Triticum aestivum XTH, Probable xyloglucan endotransglucosylase/hydrolase [Q41542]

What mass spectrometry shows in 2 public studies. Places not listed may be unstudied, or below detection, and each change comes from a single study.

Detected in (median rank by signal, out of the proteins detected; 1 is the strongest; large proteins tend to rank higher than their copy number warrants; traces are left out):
  root	no. 1800 of 6100 (1 study)
  leaf	no. 2600 of 4100 (1 study)

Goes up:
  leaves of hydroponically grown wheat seedlings (cultivar Leningradskaya 6) | drought (20% PEG-6000, 8 days) vs control | 1.8× (n=3)